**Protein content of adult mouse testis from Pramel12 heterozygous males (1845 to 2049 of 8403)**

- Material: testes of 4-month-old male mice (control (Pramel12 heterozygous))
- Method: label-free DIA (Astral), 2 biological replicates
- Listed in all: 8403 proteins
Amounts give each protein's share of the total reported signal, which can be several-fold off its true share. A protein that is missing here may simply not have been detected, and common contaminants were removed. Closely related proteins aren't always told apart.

- Scrn2: 100 ppm
- Dnaaf10: 100 ppm
- Ddx19a: 100 ppm
- Ndufc2: 100 ppm
- Niban1: 100 ppm
- Dpysl4: 100 ppm
- Psme2: 100 ppm
- Mprip: 100 ppm
- Dpy30: 100 ppm
- Atad3a: 100 ppm
- Glipr1l2: 100 ppm
- Hira: 100 ppm
- Nup50: 100 ppm
- Raly: 100 ppm
- Nsdhl: 100 ppm
- L2hgdh: 100 ppm
- Cpt1a: 100 ppm
- Rcor3: 100 ppm
- IGHA_MOUSE: 100 ppm
- Srprb: 100 ppm
- Pde1c: 100 ppm
- Vcpip1: 100 ppm
- Adh1: 100 ppm
- Col6a5: 100 ppm
- Fam221a: 100 ppm
- Afg2a: 100 ppm
- Gpt2: 100 ppm
- Atl3: 100 ppm
- Mnd1: 100 ppm
- Col1a2: 100 ppm
- Mrpl12: 100 ppm
- Lzic: 100 ppm
- Acad8: 100 ppm
- Rabggta: 100 ppm
- Fads2: 100 ppm
- Btf3: 100 ppm
- Ppp6r2: 100 ppm
- Gsr: 100 ppm
- Micos13: 100 ppm
- Luc7l3: 100 ppm
- Plbd2: 100 ppm
- Slc25a13: 100 ppm
- Htatsf1: 100 ppm
- Sparc: 100 ppm
- Rad23a: 100 ppm
- Nup210l: 100 ppm
- Nmt1: 100 ppm
- Eci1: 100 ppm
- Ndufa12: 100 ppm
- Actrt3: 100 ppm
- Chordc1: 100 ppm
- Sec62: 100 ppm
- Adam1b: 100 ppm
- Ift56: 100 ppm
- Dnajc2: 100 ppm
- Acat2: 100 ppm
- Srp9: 100 ppm
- Hk2: 100 ppm
- Ehd2: 100 ppm
- Ssr4: 100 ppm
- Rbm46: 100 ppm
- Lrrc47: 100 ppm
- Ddah2: 100 ppm
- Sri: 100 ppm
- Capn11: 100 ppm
- Son: 100 ppm
- Nxn: 100 ppm
- Chmp2a: 100 ppm
- Adpgk: 100 ppm
- Eif3m: 100 ppm
- Cers3: 100 ppm
- Fam136a: 100 ppm
- Ift88: 100 ppm
- Strada: 100 ppm
- Mtx2: 100 ppm
- Fam170b: 100 ppm
- Tpmt: 100 ppm
- Sephs1: 100 ppm
- Wasl: 100 ppm
- Ddx20: 100 ppm
- Srpk1: 99 ppm
- Gtf2i: 99 ppm
- Armc8: 99 ppm
- Plpbp: 99 ppm
- Asl: 99 ppm
- Glyr1: 99 ppm
- Marcksl1: 99 ppm
- Ak8: 99 ppm
- Hcfc1: 99 ppm
- Kctd12: 99 ppm
- Hmgb3: 99 ppm
- Gnpnat1: 99 ppm
- Creg1: 99 ppm
- Tmem30a: 99 ppm
- Ctnnd1: 99 ppm
- Prpf31: 99 ppm
- Pfdn2: 98 ppm
- Grpel1: 98 ppm
- Stk4: 98 ppm
- Uqcrh: 98 ppm
- Lbr: 98 ppm
- Stk24: 98 ppm
- Got1: 98 ppm
- Stard10: 98 ppm
- Akr1c13: 98 ppm
- Unc119: 98 ppm
- Rab5a: 98 ppm
- Mapk9: 98 ppm
- Osbpl9: 98 ppm
- Atr: 98 ppm
- Spata18: 98 ppm
- Amdhd2: 97 ppm
- Hmgn2: 97 ppm
- Pdap1: 97 ppm
- Twf1: 97 ppm
- Phospho2: 97 ppm
- Gnpat: 97 ppm
- Tnpo3: 97 ppm
- Clic4: 97 ppm
- Cope: 97 ppm
- Cisd2: 97 ppm
- Hmgcl: 97 ppm
- Trafd1: 97 ppm
- Acsl3: 97 ppm
- Wnk3: 97 ppm
- Timm44: 97 ppm
- Dync1li1: 97 ppm
- Gtsf1: 97 ppm
- Nup54: 97 ppm
- Uba1y: 97 ppm
- Cmbl: 96 ppm
- Pcnp: 96 ppm
- Tbp: 96 ppm
- Slc27a6: 96 ppm
- Trappc4: 96 ppm
- Nqo2: 96 ppm
- Fkbp2: 96 ppm
- Kif15: 96 ppm
- Cdk5rap3: 96 ppm
- Atp6v1f: 96 ppm
- Glmn: 96 ppm
- Izumo4: 95 ppm
- Fbxl19: 95 ppm
- Nt5e: 95 ppm
- Ctbp1: 95 ppm
- Ripor2: 95 ppm
- Coro1c: 95 ppm
- Myg1: 95 ppm
- Map2k2: 95 ppm
- Nxf1: 95 ppm
- Arhgap1: 95 ppm
- Arl6: 95 ppm
- Gabarapl1: 95 ppm
- Poldip3: 95 ppm
- Ap2a2: 95 ppm
- Enah: 95 ppm
- Stub1: 95 ppm
- Pycr2: 95 ppm
- Ier3ip1: 95 ppm
- Syap1: 94 ppm
- Ergic3: 94 ppm
- Lrrc23: 94 ppm
- Fuca1: 94 ppm
- Cr1l: 94 ppm
- Fam114a2: 94 ppm
- Sec13: 94 ppm
- Mgarp: 94 ppm
- Pcyt2: 94 ppm
- Angel1: 94 ppm
- Pon3: 94 ppm
- Napg: 94 ppm
- Spag6: 94 ppm
- Ufl1: 94 ppm
- Acox1: 94 ppm
- Htra2: 94 ppm
- Tinagl1: 94 ppm
- Tom1: 93 ppm
- Xrn2: 93 ppm
- Akap1: 93 ppm
- Ap3b1: 93 ppm
- Acsf2: 93 ppm
- Glg1: 93 ppm
- Ranbp2: 93 ppm
- Sart3: 93 ppm
- Atp6v1c1: 93 ppm
- Pfn3: 93 ppm
- Cbx3: 93 ppm
- Agfg1: 93 ppm
- Spata6: 93 ppm
- Chid1: 93 ppm
- Nomo1: 93 ppm
- Rpl36a: 93 ppm
- Pdzd8: 93 ppm
- Ufsp2: 93 ppm
- Slc16a1: 93 ppm
- Map1b: 93 ppm
- Cul4a: 93 ppm
- Pxn: 92 ppm
- Stat4: 92 ppm
- Adam3: 92 ppm
- Kif27: 92 ppm
- Nolc1: 92 ppm
- Ndufa5: 92 ppm
- Ift81: 92 ppm
- Wdr11: 92 ppm